== Rattus norvegicus Preb (Guanine nucleotide-exchange factor SEC12) [Q9WTV0] ==

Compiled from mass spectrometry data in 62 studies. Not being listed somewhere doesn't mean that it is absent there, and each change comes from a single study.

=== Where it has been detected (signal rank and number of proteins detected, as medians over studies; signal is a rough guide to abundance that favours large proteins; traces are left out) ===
tibialis anterior muscle: rank 310 of 640 (1 study)
kidney tubules: rank 990 of 5900 (1 study)
submandibular gland: rank 990 of 4700 (1 study)
glomerulus: rank 1300 of 6200 (1 study)
neurointermediate lobe of pituitary: rank 1400 of 7400 (2 studies, 1100 to 1700)
NR8383 cells: rank 1000 of 3700 (2 studies, 720 to 1300)
prostate: rank 1100 of 3900 (1 study)
NR8383 macrophages: rank 630 of 1300 (1 study)
R28 cells: rank 1200 of 4200 (1 study)
liver: rank 1100 of 3400 (11 studies, middle half 1000 to 1500)
biotube graft: rank 770 of 1600 (1 study)
bone marrow mesenchymal stromal cells: rank 1700 of 7300 (1 study)
INS-1 832/13 cells: rank 1200 of 3200 (1 study)
cortical neurons: rank 1500 of 4700 (1 study)
spinal cord: rank 1700 of 5500 (4 studies, 360 to 2800)
INS-1E cells: rank 2500 of 10000 (1 study)
INS-1 cells: rank 1800 of 5000 (1 study)
cerebellar white matter: rank 1800 of 4900 (1 study)
kidney: rank 1600 of 4000 (6 studies, 1300 to 2100)
skeletal muscle: rank 1300 of 2600 (2 studies, 970 to 1600)
cerebellum molecular layer: rank 1900 of 5100 (1 study)
atrial cardiomyocytes: rank 1800 of 4400 (1 study)
spleen: rank 1400 of 2600 (1 study)
cultured neuronal cells: rank 2200 of 6300 (1 study)
lateral septum: rank 1700 of 3800 (1 study)
lung: rank 2000 of 5100 (3 studies, 1500 to 2800)
heart primordium: rank 2500 of 7200 (1 study)
heart left ventricle: rank 1900 of 3900 (1 study)
primitive heart tube: rank 2600 of 7100 (1 study)
heart: rank 2100 of 4600 (5 studies, 1500 to 2400)
testis: rank 1700 of 3000 (4 studies, 1500 to 2700)
RCS cells: rank 1900 of 3400 (1 study)
left ventricle: rank 2600 of 5400 (1 study)
PC12 cells: rank 2100 of 3600 (1 study)
brain: rank 1900 of 2800 (3 studies, 1700 to 3600)
trigeminal ganglion: rank 2500 of 4800 (1 study)
thymus: rank 2200 of 3800 (1 study)
right atrium: rank 2800 of 5700 (1 study)
left atrium: rank 2800 of 5600 (1 study)
cardiomyocytes: rank 2600 of 4700 (2 studies)
frontal cortex: rank 2900 of 5800 (2 studies, 2200 to 3600)
right ventricle: rank 2800 of 5300 (1 study)
hippocampus: rank 3200 of 6400 (4 studies, 3000 to 3900)
Sertoli cells: rank 2700 of 4400 (1 study)
medial amygdala: rank 2800 of 4500 (1 study)
spermatocytes: rank 2900 of 4300 (1 study)

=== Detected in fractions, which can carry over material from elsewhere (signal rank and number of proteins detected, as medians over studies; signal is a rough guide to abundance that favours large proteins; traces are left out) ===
L6 myoblasts, membranes: rank 320 of 6200 (1 study)
liver, microsomes: rank 770 of 5400 (1 study)
INS-1E cells, membranes: rank 1000 of 9300 (1 study)

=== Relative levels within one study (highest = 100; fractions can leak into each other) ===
liver 100, skeletal muscle 80, kidney 66, testis 47, down to heart 29
fractions of INS-1E cells: membranes 100, whole 32, nucleus 23

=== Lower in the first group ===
7-day myotubes vs undifferentiated myoblasts — membrane-enriched fraction of rat L6 myoblast cell line differentiated into myotubes — 1.3x (n=3)

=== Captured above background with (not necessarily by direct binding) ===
Tent5a wild-type pull-down vs uninduced control pull-down — anti-HA pull-downs from rat INS-1E cells — quantified only in Tent5a WT (n=4)
catalytically inactive Tent5a M1 pull-down vs uninduced control pull-down — anti-HA pull-downs from rat INS-1E cells — quantified only in Tent5a M1 (n=4)

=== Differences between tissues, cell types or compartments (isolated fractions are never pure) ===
membrane fraction vs total lysate — Rattus norvegicus INS-1E cells — 2.5x higher (n=3)
liver vs brain — Rattus norvegicus — 2.8x higher (n=8, technical repeats)
lung vs kidney — Rattus norvegicus — 1.8x lower (n=4)
skeletal muscle vs heart — Rattus norvegicus — 3.3x higher (n=8, technical repeats)
testis vs liver, both fresh frozen — Rattus norvegicus — 1.5x lower (n=4)